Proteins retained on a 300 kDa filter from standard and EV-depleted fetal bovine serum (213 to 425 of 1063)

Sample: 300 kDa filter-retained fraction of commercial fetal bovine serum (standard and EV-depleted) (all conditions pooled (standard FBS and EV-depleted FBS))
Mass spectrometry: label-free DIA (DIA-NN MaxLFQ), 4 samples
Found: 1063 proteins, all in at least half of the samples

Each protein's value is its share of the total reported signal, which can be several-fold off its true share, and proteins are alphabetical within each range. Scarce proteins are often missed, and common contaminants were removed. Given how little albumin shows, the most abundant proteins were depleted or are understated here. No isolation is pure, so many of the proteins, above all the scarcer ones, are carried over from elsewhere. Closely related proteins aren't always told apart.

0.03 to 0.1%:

| Gene name | Protein name | Known location |
| --- | --- | --- |
| C4A | Complement component 4A |  |
| CLEC11A | C-type lectin domain containing 11A |  |
| DDAH2 | Putative hydrolase DDAH2 | cytoplasm and mitochondrion |
| EPB41 | Protein 4.1 | nucleus and cytoplasm |
| F9 | Coagulation factor IX | secreted |
| FGG | Fibrinogen gamma-B chain | secreted |
| GGH | Gamma-glutamyl hydrolase | secreted and extracellular space |
| HBB | Hemoglobin subunit beta |  |
| ITIH1 | Inter-alpha-trypsin inhibitor heavy chain H1 | secreted |
| LGALS1 | Galectin-1 | secreted and extracellular space |
| NRAS | NRAS protein |  |
| P13753 | BOLA class I histocompatibility antigen, alpha chain BL3-7 | membrane |
| POSTN | Periostin |  |
| PRDX2 | Peroxiredoxin-2 | cytoplasm |
| RAB7A | Ras-related protein Rab-7a | cytoplasmic vesicle and phagosome membrane |
| RPS4 | Small ribosomal subunit protein eS4 |  |
| SELP | P-selectin | cell membrane |
| SERPINA6 | Corticosteroid-binding globulin | secreted |
| SERPINF1 | Pigment epithelium-derived factor | secreted and melanosome |
| SULT1E1 | Sulfotransferase 1E1 | cytoplasm and cytosol |
| THBS1 | Thrombospondin-1 | secreted and cell surface |
| VCP | Transitional endoplasmic reticulum ATPase | cytoplasm and cytosol |

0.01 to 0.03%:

| Symbol | Name | Known location |
| --- | --- | --- |
| ADAMTS13 | ADAM metallopeptidase with thrombospondin type 1 motif 13 |  |
| ADAMTSL4 | ADAMTS like 4 |  |
| ADGRE5 | Adhesion G protein-coupled receptor E5 | cell membrane and secreted |
| ADH5 | Alcohol dehydrogenase class-3 | cytoplasm |
| ADK | Adenosine kinase |  |
| AKR7A2 | Aldo-keto reductase family 7 member A2 |  |
| ALDH9A1 | 4-trimethylaminobutyraldehyde dehydrogenase | cytoplasm and cytosol |
| ALDOA | Fructose-bisphosphate aldolase |  |
| ALPL | Alkaline phosphatase, tissue-nonspecific isozyme | cell membrane and extracellular vesicle membrane |
| ANXA2 | Annexin A2 | secreted and extracellular space |
| ANXA4 | Annexin A4 | zymogen granule membrane |
| ANXA7 | Annexin A7 |  |
| AOC3 | Amine oxidase [copper-containing] 3 | cell membrane |
| ARF1/ARF3 | ADP-ribosylation factor 1 | Golgi and synapse |
| ARF4 | ADP-ribosylation factor 4 | Golgi and membrane |
| ARF6 | ADP-ribosylation factor 6 |  |
| ATP1A1 | Sodium/potassium-transporting ATPase subunit alpha-1 | cell membrane and basolateral cell membrane |
| ATP1B3 | Sodium/potassium-transporting ATPase subunit beta-3 | apical cell membrane and basolateral cell membrane |
| BOLA-NC1 | Non-classical MHC class I antigen |  |
| C1QTNF3 | Adiponectin M |  |
| C6 | Complement component C6 | secreted and target cell membrane |
| C8A | Complement C8 alpha chain |  |
| C8B | Complement C8 beta chain |  |
| C8G | Complement C8 gamma chain |  |
| CAP1 | Adenylyl cyclase-associated protein 1 | cell membrane |
| CAPN1 | Calpain-1 catalytic subunit | cytoplasm and cell membrane |
| CAPN5 | Calpain 5 |  |
| CATHL1 | Cathelicidin-1 | secreted |
| CBR1 | Carbonyl reductase [NADPH] 1 | cytoplasm |
| CD109 | CD109 molecule |  |
| CD44 | CD44 antigen | cell membrane and cell projection |
| CD46 | Membrane cofactor protein | cytoplasmic vesicle and secretory vesicle |
| CD47 | Leukocyte surface antigen CD47 | cell membrane |
| CD55 | CD55 molecule (Cromer blood group) |  |
| CD63 | CD63 antigen | cell membrane and lysosome |
| CDC42 | Cell division control protein 42 homolog | cell membrane and midbody |
| CDH1 | Cadherin-1 | cell junction and adherens junction |
| CEACAM1 | Carcinoembryonic antigen related cell adhesion molecule 1 |  |
| CFI | Complement factor I |  |
| CFL1 | Cofilin-1 | nucleus and cytoplasm |
| CHMP4B | CHMP4B protein |  |
| CL43 | Collectin-43 | secreted |
| CLEC1B | C-type lectin domain family 1 member B |  |
| CNDP2 | Cytosolic non-specific dipeptidase | cytoplasm |
| CNN2 | Calponin-2 |  |
| CNP | 2',3'-cyclic-nucleotide 3'-phosphodiesterase | membrane and melanosome |
| COL2A1 | Collagen alpha-1(II) chain | secreted and extracellular space |
| COL6A3 | Collagen type VI alpha 3 chain |  |
| COMP | Cartilage oligomeric matrix protein | secreted and extracellular space |
| CORO1A | Coronin-1A | cytoplasm and cytoskeleton |
| CP | Ceruloplasmin |  |
| CPN2 | CPN2 protein |  |
| CPNE1 | Copine-1 | nucleus and cytoplasm |
| CPNE3 | CPNE3 protein |  |
| DKKL1 | Dickkopf like acrosomal protein 1 |  |
| DNM2 | Dynamin-2 | cytoplasm and cytoskeleton |
| DPYSL2 | Dihydropyrimidinase-related protein 2 | cytoplasm and cytosol |
| EEF1G | Elongation factor 1-gamma |  |
| EEF2 | Elongation factor 2 | cytoplasm and nucleus |
| EHD1 | EH domain-containing protein 1 | recycling endosome membrane and early endosome membrane |
| ENO1 | Alpha-enolase | cytoplasm and cell membrane |
| EPHX2 | Epoxide hydrolase 2 |  |
| ESD | S-formylglutathione hydrolase | cytoplasm and cytoplasmic vesicle |
| EZR | Ezrin | apical cell membrane and cell projection |
| F1MLW7 | Ig-like domain-containing protein |  |
| FLOT1 | Flotillin-1 | cell membrane and endosome |
| FLOT2 | Flotillin-2 | cell membrane and membrane |
| GNAI3 | G protein subunit alpha i3 |  |
| GNAQ | G protein subunit alpha q |  |
| GNAS | Guanine nucleotide-binding protein G(s) subunit alpha isoforms short | cell membrane |
| GNB2 | Guanine nucleotide-binding protein G(I)/G(S)/G(T) subunit beta-2 | cytoplasm and perinuclear region |
| GP5 | Glycoprotein V platelet |  |
| GSTA2 | Glutathione S-transferase A2 | cytoplasm |
| H1-10 | H1.10 linker histone |  |
| HABP2 | Factor VII-activating protease | secreted |
| HAPLN1 | Hyaluronan and proteoglycan link protein 1 | secreted and extracellular space |
| HEG1 | Heart development protein with EGF like domains 1 |  |
| HGFAC | HGF activator |  |
| HNRNPD | HNRNPD protein |  |
| HP | Haptoglobin | secreted and extracellular space |
| HSP90AA1 | Heat shock protein HSP 90-alpha | nucleus and cytoplasm |
| HSPA1B/HSPA1A | Heat shock 70 kDa protein 1B | cytoplasm and cytoskeleton |
| IGF2R | Cation-independent mannose-6-phosphate receptor | Golgi and endosome membrane |
| IGFALS | Insulin-like growth factor binding protein acid labile subunit |  |
| IGFBP2 | Insulin-like growth factor-binding protein 2 | secreted |
| IGFBP5 | Insulin-like growth factor-binding protein 5 | secreted and cytoplasm |
| INHCA | Inhibitor of carbonic anhydrase |  |
| ITGA2 | Integrin alpha-2 | membrane |
| ITGA4 | Integrin subunit alpha 4 |  |
| ITGB2 | Integrin beta-2 | cell membrane and membrane raft |
| ITIH4 | Inter-alpha-trypsin inhibitor heavy chain 4 |  |
| KLKB1 | Plasma kallikrein | secreted |
| KPNB1 | Karyopherin subunit beta 1 |  |
| LCN2 | Lipocalin 2 |  |
| LGALS2 | Galectin |  |
| LIMS1 | LIM zinc finger domain containing 1 |  |
| LIPC | Hepatic triacylglycerol lipase | secreted |
| LMAN2 | LMAN2 protein |  |
| LOC100848700 | Multidrug resistance-associated protein 4 |  |
| LOC101907989 | Protein LEG1 homolog |  |
| LOC790886 | Sushi domain-containing protein |  |
| LRG1 | Leucine rich alpha-2-glycoprotein 1 |  |
| LTA4H | Leukotriene A-4 hydrolase | cytoplasm |
| LYN | Tyrosine-protein kinase |  |
| MAPRE2 | Microtubule-associated protein RP/EB family member 2 | cytoplasm and cytoskeleton |
| MAT1A | S-adenosylmethionine synthase isoform type-1 |  |
| MFGE8 | Lactadherin | membrane and secreted |
| MST1 | Hepatocyte growth factor-like protein | secreted |
| NAPSA | Napsin A aspartic peptidase |  |
| NHERF1 | Na(+)/H(+) exchange regulatory cofactor NHE-RF1 | cytoplasm and apical cell membrane |
| NMRAL1 | NmrA-like family domain-containing protein 1 | cytoplasm and perinuclear region |
| NOTCH3 | Notch receptor 3 |  |
| OIT3 | Oncoprotein-induced transcript 3 protein | nucleus |
| P13752 | BOLA class I histocompatibility antigen, alpha chain BL3-6 | membrane |
| PFKL | ATP-dependent 6-phosphofructokinase, liver type | cytoplasm |
| PFN1 | Profilin-1 | cytoplasm and cytoskeleton |
| PGD | 6-phosphogluconate dehydrogenase, decarboxylating |  |
| PGLYRP1 | Peptidoglycan recognition protein 1 | secreted and cytoplasmic granule |
| PHGDH | D-3-phosphoglycerate dehydrogenase |  |
| PIP4K2A | Phosphatidylinositol-5-phosphate 4-kinase type 2 alpha |  |
| PLA2G2A | Phospholipase A2, membrane associated | secreted and cell membrane |
| PLA2G7 | Platelet-activating factor acetylhydrolase | secreted and extracellular space |
| PLVAP | Plasmalemma vesicle associated protein |  |
| PPIA | Peptidyl-prolyl cis-trans isomerase A | cytoplasm and secreted |
| PRKCB | Protein kinase C beta type | cytoplasm and nucleus |
| PROC | Vitamin K-dependent protein C | secreted and Golgi |
| PROZ | Vitamin K-dependent protein Z | secreted |
| PSMA1 | Proteasome subunit alpha type-1 | cytoplasm and nucleus |
| PTGES3 | Prostaglandin E synthase 3 | cytoplasm |
| PTPRC | protein-tyrosine-phosphatase |  |
| Q2KIT0 | Protein HP-20 homolog | secreted |
| QSOX1 | Sulfhydryl oxidase |  |
| RAB10 | RAB10 protein |  |
| RAB14 | Ras-related protein Rab-14 |  |
| RAB18 | Ras-related protein Rab-18 | endoplasmic reticulum and Golgi |
| RAB27A | small monomeric GTPase |  |
| RAB27B | Ras-related protein Rab-27B | membrane and late endosome |
| RAB2A | RAB2A, member RAS onco family |  |
| RAB5B | RAB5B, member RAS onco family |  |
| RAB5C | Ras-related protein Rab-5C | cell membrane and early endosome membrane |
| RAB6A | RAB6A, member RAS onco family |  |
| RAC2 | Ras-related C3 botulinum toxin substrate 2 | cytoplasm and membrane |
| RALB | RALB protein |  |
| RASA3 | Ras GTPase-activating protein 3 |  |
| RBP4 | Retinol-binding protein 4 | secreted |
| RGN | Regucalcin | cytoplasm |
| RPL22 | Ribosomal protein L22 |  |
| RPL31 | Large ribosomal subunit protein eL31 | cytoplasm |
| RPL8 | Large ribosomal subunit protein uL2 | cytoplasm |
| RPS18 | Small ribosomal subunit protein uS13 | cytoplasm |
| RPS19 | Small ribosomal subunit protein eS19 | cytoplasm and nucleus |
| RPS25 | Small ribosomal subunit protein eS25 | cytoplasm |
| RPS3A | Small ribosomal subunit protein eS1 | cytoplasm and nucleus |
| RPS7 | Small ribosomal subunit protein eS7 | cytoplasm and cytoskeleton |
| RPSA | Small ribosomal subunit protein uS2 | cell membrane and cytoplasm |
| SAA3 | Serum amyloid A-3 protein | secreted |
| SAR1A | Small COPII coat GTPase SAR1A | endoplasmic reticulum and Golgi |
| SERPINA3-2/SERPINA3-1 | Serpin A3-2 | cytoplasmic vesicle and secretory vesicle |
| SERPINA3-4 | Serpin A3-4 | cytoplasmic vesicle and secretory vesicle |
| SERPINA3-7 | Serpin A3-7 | cytoplasmic vesicle and secretory vesicle |
| SERPINA7 | Thyroxine-binding globulin | secreted |
| SLC29A1 | Solute carrier family 29 (Nucleoside transporters), member 1 |  |
| SLC7A5 | Solute carrier family 7 member 5 |  |
| SMPD1 | Sphingomyelin phosphodiesterase | lysosome and lipid droplet |
| SNAP23 | Synaptosomal-associated protein |  |
| SORD | Sorbitol dehydrogenase | mitochondrion and cell projection |
| SPN | SPN protein |  |
| SRI | Sorcin |  |
| ST13 | Heat shock 70kD protein binding protein |  |
| STAB1 | Stabilin 1 |  |
| STEAP3 | STEAP3 metalloreductase |  |
| STX11 | Syntaxin 11 |  |
| STX4 | Syntaxin-4 | cell membrane and cell projection |
| STXBP2 | Syntaxin binding protein 2 |  |
| SULT1C4 | Sulfotransferase |  |
| TAGLN2 | Transgelin-2 |  |
| TGFBI | Transforming growth factor-beta-induced protein ig-h3 | secreted and extracellular space |
| THBS4 | Thrombospondin-4 | endoplasmic reticulum and sarcoplasmic reticulum |
| TSG101 | TSG101 protein |  |
| TXN | Thioredoxin | nucleus and cytoplasm |
| UBA1 | Ubiquitin-like modifier-activating enzyme 1 | cytoplasm and mitochondrion |
| UGDH | UDP-glucose 6-dehydrogenase |  |
| UNC13D | Unc-13 homolog D |  |
| VCAM1 | Vascular cell adhesion molecule 1 |  |
| VCAN | Versican core protein | secreted and extracellular space |
| VNN1 | Pantetheinase | cell membrane |
| VPREB1 | Pre-B lymphocyte 1 |  |
| VWF | von Willebrand factor |  |
| YBX1 | Y-box-binding protein 1 | cytoplasm and nucleus |
| YWHAQ | 14-3-3 protein theta | cytoplasm |
| YWHAZ | 14-3-3 protein zeta/delta | cytoplasm and melanosome |